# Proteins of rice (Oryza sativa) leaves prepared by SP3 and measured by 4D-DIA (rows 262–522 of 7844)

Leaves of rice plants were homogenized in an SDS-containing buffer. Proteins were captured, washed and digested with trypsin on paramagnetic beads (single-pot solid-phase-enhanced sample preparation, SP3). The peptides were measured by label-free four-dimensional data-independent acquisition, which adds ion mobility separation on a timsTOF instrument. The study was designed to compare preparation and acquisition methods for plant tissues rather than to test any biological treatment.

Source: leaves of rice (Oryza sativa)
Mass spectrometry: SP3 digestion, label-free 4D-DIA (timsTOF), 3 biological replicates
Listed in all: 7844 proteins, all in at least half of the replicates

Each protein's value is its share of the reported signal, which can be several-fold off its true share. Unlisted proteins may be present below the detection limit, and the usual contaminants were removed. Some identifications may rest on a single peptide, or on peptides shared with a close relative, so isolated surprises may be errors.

Os01g0372700 (asparagine--tRNA ligase) [A0A0P0V2L3]: 0.07%; FRK1 (Fructokinase-1) [Q0JGZ6]: 0.07%; Os04g0390000 (2-oxoglutarate dehydrogenase, mitochondrial) [A0A0P0W9W2]: 0.069%; Os05g0368300 (40S ribosomal protein S4) [A0A0P0WLF0]: 0.069%; Os02g0816800 (Os02g0816800 protein) [Q6K6A4]: 0.068%; Os07g0562700 (Chlorophyll a-b binding protein, chloroplastic) [A3BL59]: 0.067%; OJ1484_G09.129-1 (phosphoenolpyruvate carboxylase) [Q0J655]: 0.067%; Os05g0147400 (T-complex protein 1 subunit zeta) [B9FMF5]: 0.067%; Os07g0577700 (Succinate--CoA ligase [ADP-forming] subunit alpha, mitochondrial) [Q6ZL94]: 0.067%; Os05g0208000 (2-oxoglutarate/malate translocator) [Q0DK05]: 0.067%; Os03g0577000 (30S ribosomal protein S3, chloroplastic) [A3AJT6]: 0.067%; SG12 (Large ribosomal subunit protein uL16y) [Q0DKF0]: 0.067%; Os01g0659200 (H+-exporting ATPase) [A2ZW71]: 0.066%; GOS9 (Protein GOS9) [P0C5C6]: 0.066%.
Os01g0375200 (Os01g0375200 protein) [A0A0P0V2T4]: 0.066%; AIP1/AIP2 (DEAD-box ATP-dependent RNA helicase 56) [Q0JM17]: 0.066%; Os02g0686400 (aspartate--tRNA ligase) [Q0DYK4]: 0.066%; Os02g0218200 (Aminopeptidase M1-A) [Q6Z6L4]: 0.065%; OsJ_28542 (Acetyl-CoA C-acyltransferase) [A0A8J8XIK0]: 0.065%; OsJ_20167 (Proteasome subunit beta) [B9FRJ7]: 0.065%; Os10g0320400 (ATP synthase subunit gamma, mitochondrial) [Q0IYG2]: 0.065%; RPS19A (Small ribosomal subunit protein eS19) [P40978]: 0.065%; P0698A10.10-1 (Cytosolic factor-like protein) [Q7F4J3]: 0.065%; OsJ_13451 (Rubisco subunit binding-protein alpha subunit (60 kDa chaperonin alpha subunit)) [A3APZ0]: 0.065%; Os03g0851100 (Elongation factor Tu) [A3APT4]: 0.065%; Os10g0457600 (acetyl-CoA C-acyltransferase) [A3C5F4]: 0.065%; Os12g0555200 (Os12g0555200 protein) [Q0IMQ1]: 0.064%; Os01g0591000 (Os01g0591000 protein) [Q7F6Y3]: 0.064%.
OsJ_13468 (Sedoheptulose-1,7-bisphosphatase, chloroplastic) [A0A8J8Y1G5]: 0.064%; Os02g0171100 (Glyceraldehyde-3-phosphate dehydrogenase) [A0A0P0VF84]: 0.064%; Os01g0357100 (Ferredoxin--nitrite reductase, chloroplastic) [Q42997]: 0.064%; Os03g0390000 (40S ribosomal protein S6) [A3AIN7]: 0.064%; OsJ_32925 (2-isopropylmalate synthase) [A0A8J8XUE9]: 0.063%; PAG1 (Proteasome subunit alpha type-3) [Q9LSU0]: 0.063%; Cht2 (Chitinase 2) [Q7DNA1]: 0.063%; OJ1191_A10.119 (peptidylprolyl isomerase) [A0A0P0XID0]: 0.063%; ADH2 (Alcohol dehydrogenase 2) [Q0ITW7]: 0.063%; Os12g0235800 (argininosuccinate synthase) [A3CG54]: 0.063%; Os11g0131900 (non-reducing end alpha-L-arabinofuranosidase) [A0A8J8XC68]: 0.063%; PBD1 (Proteasome subunit beta type-2) [Q9LST6]: 0.063%; OsJ_16410 (glycerol kinase) [A0A8J8YSM3]: 0.063%; Os05g0574400 (Malate dehydrogenase) [Q65XJ3]: 0.062%.
Os01g0227300 (Os01g0227300 protein) [B9EUG4]: 0.062%; Os03g0744600 (Os03g0744600 protein) [A0A5S6R6Y8]: 0.062%; Os04g0623800 (Aminomethyltransferase) [Q0J9Z5]: 0.062%; P0429G06.10 (Glycine cleavage system P protein) [Q69X42]: 0.061%; P0655A07.5-2 (Peptidyl-prolyl cis-trans isomerase) [A0A0P0X163]: 0.061%; Os09g0379900 (glucan endo-1,3-beta-D-glucosidase) [Q0J250]: 0.061%; GF14E (14-3-3-like protein GF14-E) [Q6EUP4]: 0.061%; Os01g0315800 (UDP-glucuronate decarboxylase) [A0AA97PYP0]: 0.06%; Os02g0634900 (Proteasome subunit alpha type) [A0A0P0VM26]: 0.06%; OsJ_02079 (Dienelactone hydrolase domain-containing protein) [A0A8J8YJR4]: 0.06%; Os05g0593100 (V-type proton ATPase subunit C) [B9FLX1]: 0.06%; Os03g0238600 (Purple acid phosphatase) [A3AFX1]: 0.06%; OsJ_17967 (Uncharacterized protein) [B9FK56]: 0.06%; Os08g0109200 (Os08g0109200 protein) [A3BNX6]: 0.059%.
Os03g0711400 (Coatomer subunit alpha-1) [Q9AUR8]: 0.058%; Os06g0196600 (3-oxoacyl-[acyl-carrier-protein] synthase) [A0A0P0WU44]: 0.058%; Os01g0180800 (Heat shock protein) [A0A8J8XXV6]: 0.058%; GSTU6 (Probable glutathione S-transferase GSTU6) [Q06398]: 0.058%; Os07g0539100 (Beta-1,3-glucanase) [Q0D5S6]: 0.058%; psaC (Photosystem I iron-sulfur center) [P0C361]: 0.058%; OJ1020_C02.12 (Glycine-rich protein 2) [A0A0P0VE43]: 0.058%; Os09g0293400 (E2 ubiquitin-conjugating enzyme) [A3BX13]: 0.058%; Os04g0394200 (dihydrolipoyllysine-residue succinyltransferase) [A3ATC6]: 0.058%; OJ1714_H10.115 (Os07g0159800 protein) [A3BGR7]: 0.058%; P0613B07.138 (Glucose-6-phosphate 1-dehydrogenase) [A0A0P0X512]: 0.057%; R40G2 (Ricin B-like lectin R40G2) [Q6Z4N6]: 0.057%; OSJNBa0036B21.4 (OSJNBa0006M15.20 protein) [A3AUG0]: 0.057%; Os10g0182000 (Alanine--tRNA ligase) [Q0IYP7]: 0.057%.
Os08g0531000 (Purple acid phosphatase) [Q0J471]: 0.057%; Os06g0139900 (Proteasome subunit beta) [A0A0P0WSS1]: 0.057%; OsJ_02893 (chitinase) [A2ZW76]: 0.056%; Os05g0302700 (ADP/ATP translocase) [A0A8J8XVC4]: 0.056%; Os02g0332200 (T-complex protein 1 subunit delta) [B9FWP3]: 0.056%; PDC1 (Pyruvate decarboxylase 1) [Q0DHF6]: 0.056%; Os06g0486800 (Formate dehydrogenase 1, mitochondrial) [Q9SXP2]: 0.056%; Os01g0348700 (60S ribosomal protein L23A) [A0A0P0V275]: 0.056%; AGD2 (Probable LL-diaminopimelate aminotransferase, chloroplastic) [Q10MQ2]: 0.056%; OSJNBb0058B20.18 (Cell elongation protein DIMINUTO (Cell elongation protein Dwarf1)) [A0A8J8XJU4]: 0.055%; Os01g0615200 (10-deacetylbaccatin III-10-O-acetyl transferase-like) [A0A0P0V588]: 0.055%; HSP81-1 (Heat shock protein 81-1) [Q0J4P2]: 0.055%; Os01g0681900 (Glutamate synthase 1 [NADH], chloroplastic) [Q0JKD0]: 0.055%; Os12g0104800/Os11g0104900 (Clathrin heavy chain 2) [Q2QYW2]: 0.055%.
Os03g0803000 (Os03g0803000 protein) [B9F6J2]: 0.055%; OSJNBa0032G11.5 (Late embryogenesis abundant protein) [A0A0P0W5L4]: 0.054%; GLN1-3 (Glutamine synthetase cytosolic isozyme 1-3) [Q4W8D0]: 0.054%; LOC_Os11g05370 (Ribosomal protein L24, putative) [A3C8P4]: 0.054%; spdSyn3 (Spermidine synthase 3) [B3GPG7]: 0.054%; GLU (Ferredoxin-dependent glutamate synthase, chloroplastic) [Q69RJ0]: 0.054%; Os02g0586400 (GTP-binding protein yptm3) [A3A8G5]: 0.053%; Os06g0571400 (Elongation factor 1-gamma 3) [Q5Z627]: 0.053%; YCHF1 (Obg-like ATPase 1) [Q6Z1J6]: 0.053%; Os07g0148900 (Photosystem I reaction center subunit psaK, chloroplastic) [Q0D8L4]: 0.053%; Os12g0244100 (Os12g0244100 protein) [Q0IP60]: 0.053%; MDAR5 (Monodehydroascorbate reductase 5, chlorplastic) [Q84PW3]: 0.053%; NTF2 (Nuclear transport factor 2) [Q9XJ54]: 0.052%; Os05g0103200 (Peptidyl-prolyl cis-trans isomerase) [B9FK07]: 0.052%.
Os05g0135800 (Os05g0135800 protein) [Q6AVZ1]: 0.052%; Os01g0179700 (Os01g0179700 protein) [A0A8J8XH77]: 0.052%; Os04g0457000 (Chlorophyll a-b binding protein, chloroplastic) [Q0JCQ4]: 0.052%; Os01g0267200 (Os01g0267200 protein) [A0A8J8YS49]: 0.052%; ADH1 (Alcohol dehydrogenase 1) [Q2R8Z5]: 0.052%; OsJ_14665 (Calnexin) [A3ATH4]: 0.052%; Os07g0694000 (Phosphoinositide phospholipase C) [A3BNQ7]: 0.052%; Os02g0690800 (Os02g0690800 protein) [A0A0P0VN25]: 0.051%; Os02g0198600 (DNA-damage inducible protein) [A3A472]: 0.051%; Os12g0514500 (Os12g0514500 protein) [A0A0P0YAS2]: 0.051%; DHAR1 (Probable glutathione S-transferase DHAR1, cytosolic) [Q65XA0]: 0.051%; Os04g0598200 (Os04g0598200 protein) [A0A5S6RBU0]: 0.051%; CAD2 (Cinnamyl alcohol dehydrogenase 2) [Q6ZHS4]: 0.051%; RPN2 (Dolichyl-diphosphooligosaccharide--protein glycosyltransferase subunit 2) [Q5N7W3]: 0.051%.
OSJNBa0069E14.7 (beta-glucosidase) [A3AMQ2]: 0.05%; VDAC3 (Mitochondrial outer membrane protein porin 3) [Q7F4F8]: 0.05%; Os02g0591700 (60S ribosomal protein L6) [Q69L78]: 0.05%; P0528E04.36-1 (Chaperonin 21) [A3B9A1]: 0.05%; Os01g0249200 (Germin-like protein) [Q7F7D4]: 0.05%; OsJ_08754 (H(+)-exporting diphosphatase) [A3ACD7]: 0.05%; Os04g0689000 (Peroxidase) [B9FDQ4]: 0.049%; PAD1 (Proteasome subunit alpha type-7-B) [Q0J006]: 0.049%; Os10g0511400 (Os10g0511400 protein) [Q0IWG2]: 0.049%; Os11g0106400 (E1 ubiquitin-activating enzyme) [Q0IV81]: 0.049%; ACLA-2 (ATP-citrate synthase alpha chain protein 2) [Q2QZ86]: 0.049%; Os08g0559600 (dihydroxy-acid dehydratase) [A3BVR4]: 0.049%; GF14C (14-3-3-like protein GF14-C) [Q6ZKC0]: 0.049%; OJ1344_B01.27-1 (aldehyde dehydrogenase (NAD(+))) [A0A0P0XM96]: 0.049%.
Os03g0219300 (Tubulin alpha chain) [B9F689]: 0.049%; Os03g0227000 (Coatomer subunit gamma-1) [Q8H852]: 0.049%; nad7 (NAD(P)H dehydrogenase subunit H) [Q8HCQ3]: 0.048%; Os10g0569200 (Eukaryotic translation initiation factor 3 subunit B) [Q0IVI2]: 0.048%; Os04g0556300 (Glutathione peroxidase) [B9FGI6]: 0.048%; Os02g0815500 (Alcohol dehydrogenase class-3) [Q0DWH1]: 0.048%; Os02g0768600 (inorganic diphosphatase) [A0A0P0VQ00]: 0.048%; KOB1 (Probable voltage-gated potassium channel subunit beta) [Q40648]: 0.048%; LOC_Os11g05560 (signal-recognition-particle GTPase) [Q53LU9]: 0.047%; OJ1311_D08.25 (F-box domain-containing protein) [A3AC09]: 0.047%; CARB (Carbamoyl phosphate synthase arginine-specific large chain, chloroplastic) [B9EXM2]: 0.047%; GME-1 (GDP-mannose 3,5-epimerase 1) [A3C4S4]: 0.047%; OsJ_19551 (FAS1 domain-containing protein) [B9FI49]: 0.047%; OsJ_22958 (SCP domain-containing protein) [A3BG80]: 0.047%.
Os08g0327400 (Enoyl-[acyl-carrier-protein] reductase [NADH] 1, chloroplastic) [Q6Z0I4]: 0.047%; NAD9 (NADH dehydrogenase [ubiquinone] iron-sulfur protein 3) [Q35322]: 0.047%; LOC_Os11g20160 (O-methyltransferase) [A0A0P0Y1D9]: 0.047%; SGT1 (Protein SGT1 homolog) [Q0JL44]: 0.047%; Os12g0183300 (3'(2'),5'-bisphosphate nucleotidase) [Q2QWT4]: 0.046%; Os06g0538000 (T-complex protein 1 subunit gamma) [A0A0P0WXV6]: 0.046%; Os03g0151800 (Os03g0151800 protein) [A0A8J8Y500]: 0.046%; Os05g0116000 (Legumin) [Q5W7D6]: 0.046%; CAB2R (Chlorophyll a-b binding protein 2, chloroplastic) [P12331]: 0.046%; CLPC1 (Chaperone protein ClpC1, chloroplastic) [Q7F9I1]: 0.046%; Os01g0550100 (Ubiquitin carboxyl-terminal hydrolase) [Q0JM15]: 0.046%; OsJ_30091 (Probable 6-phosphogluconolactonase) [A0A8J8Y114]: 0.045%; petB (Cytochrome b6) [P12123]: 0.045%; OsJ_17999 (Peptidase C1A papain C-terminal domain-containing protein) [A0A8J8Y5G8]: 0.045%.
PSBS2 (Photosystem II 22 kDa protein 2, chloroplastic) [Q0J8R9]: 0.045%; OSJNBb0006N15.11 (3-oxoacyl-[acyl-carrier-protein] reductase) [Q7XMI8]: 0.045%; GSA (Glutamate-1-semialdehyde 2,1-aminomutase, chloroplastic) [Q6YZE2]: 0.045%; Os01g0714900 (Os01g0714900 protein) [A0A0P0V7B6]: 0.045%; OsJ_22525 (26S proteasome non-ATPase regulatory subunit 2 homolog) [A0A8J8YL10]: 0.045%; RPE (Ribulose-phosphate 3-epimerase, chloroplastic) [Q9ZTP5]: 0.045%; Os01g0685800 (ATP synthase subunit beta) [A0A0P0V6P0]: 0.044%; ALD1 (Aminotransferase ALD1 homolog) [Q6VMN7]: 0.044%; Os01g0739000 (Mitochondrial processing peptidase) [A0A979HJ05]: 0.044%; OST48 (Dolichyl-diphosphooligosaccharide--protein glycosyltransferase 48 kDa subunit) [Q6ZLK0]: 0.044%; OsJ_24033 (Photosystem I reaction center subunit IV) [Q6Z3V7]: 0.044%; Os08g0225000 (3-hydroxyacyl-[acyl-carrier-protein] dehydratase) [A0A0P0XD59]: 0.044%; RPT1A/RPT1B (26S proteasome regulatory subunit 7A) [P0DKJ9]: 0.044%; LOC_Os03g21950 (fumarate hydratase) [Q10LR5]: 0.044%.
Os09g0481200 (Photosystem I reaction center subunit V, chloroplastic) [Q652C4]: 0.044%; Os02g0478700 (40S ribosomal protein S27) [A0A0P0VJ09]: 0.044%; OsJ_22426 (T-complex protein 1 subunit eta) [Q655B2]: 0.044%; Os05g0155100 (Cytoplasmic ribosomal protein L18) [A0A0P0WI96]: 0.044%; Os05g0256000 (Eukaryotic translation initiation factor 3 subunit I) [Q0DJM3]: 0.044%; OsJ_19499 (CCT-beta) [B9FLJ6]: 0.044%; P5CS1 (Delta-1-pyrroline-5-carboxylate synthase 1) [O04226]: 0.044%; Os02g0287000 (Small ribosomal subunit protein eS1) [Q6K8B8]: 0.043%; Os02g0778400 (UMP-CMP kinase 4) [Q6K7H2]: 0.043%; Os04g0508200 (Isocitrate dehydrogenase) [A0A0P0WCM6]: 0.043%; GDH2 (Glutamate dehydrogenase 2, mitochondrial) [Q33E23]: 0.043%; AP25 (Aspartyl protease 25) [Q6F4N5]: 0.043%; Os03g0405900 (Probable nucleoredoxin 1-2) [Q7Y0F2]: 0.043%; Os01g0260700 (Os01g0260700 protein) [A0A0P0V197]: 0.043%.
Os08g0550100 (21D7) [A0A0P0XIP3]: 0.042%; Os06g0701400 (Large ribosomal subunit protein P3) [P56724]: 0.042%; Os12g0106000 (Ferritin) [Q0IQR0]: 0.042%; P0503D09.101 (Os07g0645300 protein) [A0A0N7KNY3]: 0.042%; Os02g0236000 (Aspartate aminotransferase) [B9F4H1]: 0.042%; PURA1 (Adenylosuccinate synthetase 1, chloroplastic) [Q10R17]: 0.042%; Os04g0444600 (OSJNBa0027P08.4 protein) [A3AU72]: 0.042%; Os06g0167600 (Proteasome subunit alpha type-4-2) [Q5VRG3]: 0.042%; OSJNBb0018L13.11 (Stress-response A/B barrel domain-containing protein) [Q6Y3R5]: 0.042%; OsJ_31997 (Protein TIC110, chloroplastic) [B9G6E3]: 0.042%; Os01g0871300 (Aspartate aminotransferase) [A3A017]: 0.042%; APX4 (Probable L-ascorbate peroxidase 4, peroxisomal) [Q6ZJJ1]: 0.042%; AT4 (Acyl transferase 4) [Q5JNT2]: 0.042%; OsJ_34033 (Leucine-rich repeat-containing N-terminal plant-type domain-containing protein) [A0A8J8XLA5]: 0.042%.
Os02g0774300 (DnaK-type molecular chaperone) [A0A0P0VQ36]: 0.042%; P0582D05.112 (Cold shock protein-1) [A0A0P0XBD5]: 0.041%; Os03g0617900 (Probable N-acetyl-gamma-glutamyl-phosphate reductase, chloroplastic) [Q6AV34]: 0.041%; Os07g0129200 (Os07g0129200 protein) [B9FVB5]: 0.041%; Os12g0260500 (Os12g0260500 protein) [A0A5S6RAJ5]: 0.041%; MSRA2-1 (Peptide methionine sulfoxide reductase A2-1) [Q7XUP7]: 0.041%; OsJ_10376 (Calcium ATPase) [A0A8U0WPB6]: 0.041%; OJ1340_C08.105 (Os07g0638100 protein) [Q0D4A3]: 0.041%; Os03g0278500 (Polyadenylate-binding protein) [A0A8J8Y2A8]: 0.041%; P0001A07.7 (methenyltetrahydrofolate cyclohydrolase) [A0A0P0WI04]: 0.041%; P0460E08.27 (4-coumarate--CoA ligase) [Q94DS1]: 0.041%; Os11g0138900 (Os11g0138900 protein) [A0A8J8Y457]: 0.041%; Os03g0700400 (Putative linoleate 9S-lipoxygenase 3) [Q7G794]: 0.041%; CPA (N-carbamoylputrescine amidase) [Q93XI4]: 0.041%.
OsJ_14640 (glycine--tRNA ligase) [B9FEY9]: 0.041%; Os02g0105400 (L-lactate dehydrogenase) [A0A0P0VDN6]: 0.04%; OEP24 (Outer envelope pore protein 24, chloroplastic) [Q75IQ4]: 0.04%; GME-2 (GDP-mannose 3,5-epimerase 2) [Q2R1V8]: 0.04%; Os02g0244700 (phosphoenolpyruvate carboxylase) [A0A0P0VH10]: 0.04%; Os07g0609000 (Os07g0609000 protein) [A0A0P0X8Q0]: 0.04%; OJ1562_B11.122 (Karyopherin-beta 3 variant) [A0A0P0X7Z9]: 0.04%; LOC_Os12g23200 (PSI subunit V) [H2KWR6]: 0.04%; TBP2 (26S proteasome regulatory subunit 4 homolog) [P46466]: 0.04%; P0005C02.108 (Fasciclin-like arabinogalactan-protein) [Q0J6G9]: 0.04%; Os05g0508500 (Os05g0508500 protein) [B9FKI5]: 0.04%; MDAR3 (Monodehydroascorbate reductase 3, cytosolic) [Q652L6]: 0.04%; OSJNBb0021O11.27 (Uncharacterized protein) [A0A0P0W1M2]: 0.04%; Os04g0338000 (Probable aldo-keto reductase 2) [Q7XT99]: 0.04%.
Os09g0503400 (leucine--tRNA ligase) [A0A0P0XP69]: 0.04%; RIC1 (Ras-related protein RIC1) [P40392]: 0.04%; Os01g0210500 (Heme binding protein 2) [A0A8J8XXQ4]: 0.039%; Os03g0248600 (phosphopyruvate hydratase) [B9F6S8]: 0.039%; Os02g0325100 (26S proteasome regulatory particle triple-A ATPase subunit3) [A0A0P0VIC3]: 0.039%; PRXIIE-1 (Peroxiredoxin-2E-1, chloroplastic) [Q69TY4]: 0.039%; OJ1457_D07.114 (GTP-binding protein Rab6) [A0A0P0X6G4]: 0.039%; ILL3 (IAA-amino acid hydrolase ILR1-like 3) [Q851L5]: 0.039%; P0644B06.3-1 (Calmodulin-binding protein-like) [A0A0P0WRT4]: 0.039%; OsJ_04602 (60S ribosomal protein L7a) [B9EVY8]: 0.039%; Os08g0359500 (Uncharacterized protein Os08g0359500) [Q6YYB0]: 0.039%; Os08g0114300 (L-gulonolactone oxidase) [A0A0P0XB74]: 0.039%; Os11g0707800 (Os11g0707800 protein) [A0A8J8XWG1]: 0.039%; Os09g0249700 (Os09g0249700 protein) [A3BWG1]: 0.039%.
Os01g0238600 (Os01g0238600 protein) [A0A0N7KCM7]: 0.039%; Os01g0693800 (threonine synthase) [Q8LJJ2]: 0.039%; OsJ_22145 (isoleucine--tRNA ligase) [B9FQ68]: 0.039%; Os04g0659300 (OSJNBa0011F23.18 protein) [A3AY88]: 0.039%; PORA (Protochlorophyllide reductase A, chloroplastic) [Q7XKF3]: 0.038%; RPN10 (26S proteasome non-ATPase regulatory subunit 4 homolog) [O82143]: 0.038%; Os01g0772800 (Signal recognition particle 54 kDa protein) [A0A0P0V8S7]: 0.038%; Os01g0196600 (Nucleotide diphosphatase) [A0A979HJQ4]: 0.038%; Os09g0330000 (Glycosyltransferase) [A0A0P0XK72]: 0.038%; Os04g0551800 (T-complex protein 1 subunit alpha) [Q0JB73]: 0.038%; Os08g0545200 (Os08g0545200 protein) [Q0J3Y9]: 0.038%; Os01g0102700 (Os01g0102700 protein) [A0A0P0UWU0]: 0.038%; Os02g0125100 (3-isopropylmalate dehydratase large subunit) [B9F279]: 0.038%; MSRB5 (Peptide methionine sulfoxide reductase B5) [Q10L32]: 0.038%.
Os07g0420700 (Os07g0420700 protein) [A0A0P0X5N3]: 0.038%; Os06g0562600 (T-complex protein 1 subunit epsilon) [Q0DBI3]: 0.038%; SODCP (Superoxide dismutase [Cu-Zn], chloroplastic) [P93407]: 0.038%; OJ1754_E06.25 (Heat shock protein cognate 70) [A3AP50]: 0.038%; Os01g0784800 (NAD(P)H dehydrogenase (quinone)) [A2ZYI3]: 0.037%; P0492G09.27-1 (Os01g0935700 protein) [B9EW28]: 0.037%; P0048D08.132 (Os07g0516200 protein) [Q69QT6]: 0.037%; RPL9 (Large ribosomal subunit protein uL6) [P49210]: 0.037%; Os12g0277500 (Os12g0277500 protein) [Q0INX9]: 0.037%.